Q9YGP0 (Clusterin), Gallus gallus

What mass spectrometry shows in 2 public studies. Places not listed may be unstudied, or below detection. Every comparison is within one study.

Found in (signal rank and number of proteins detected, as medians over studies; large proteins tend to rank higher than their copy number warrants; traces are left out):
- eggshell: rank 2 of 95 (1 study)

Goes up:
- day 15 vs day 1 of chondrogenic culture — chondrogenic micromass cultures from chicken embryonic limb bud chondroprogenitor cells — quantified only in Day 15 (n=3)
- day 6 vs day 1 of chondrogenic culture — chondrogenic micromass cultures from chicken embryonic limb bud chondroprogenitor cells — quantified only in Day 6 (n=3)